# Gallus gallus AK1 Adenylate kinase isoenzyme 1

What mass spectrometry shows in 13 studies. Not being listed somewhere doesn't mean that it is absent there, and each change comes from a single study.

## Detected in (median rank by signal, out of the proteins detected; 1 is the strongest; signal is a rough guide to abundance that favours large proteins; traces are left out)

brain	no. 120 of 6300 (1 study)
breast muscle	no. 60 of 840 (2 studies, 36 to 84)
blood plasma	no. 200 of 660 (1 study)
DF-1 cells (Gallus gallus with Infectious bursal disease virus)	no. 720 of 2900 (1 study)
DF-1 cells	no. 780 of 2800 (1 study)
skeletal muscle	no. 490 of 1000 (1 study)
midbrain	no. 1200 of 5800 (1 study)
liver	no. 1200 of 3300 (2 studies, 800 to 1500)
bursa of Fabricius (Gallus gallus with Reticuloendotheliosis virus)	no. 1600 of 5600 (1 study)
DT40 cells	no. 1900 of 5100 (2 studies, 1700 to 2200)
embryonic fibroblasts	no. 1500 of 2300 (1 study)

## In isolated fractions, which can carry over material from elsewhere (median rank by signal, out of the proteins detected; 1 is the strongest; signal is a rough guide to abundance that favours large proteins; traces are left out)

pectoralis major muscle, sarcoplasmic reticulum	no. 24 of 1700 (1 study)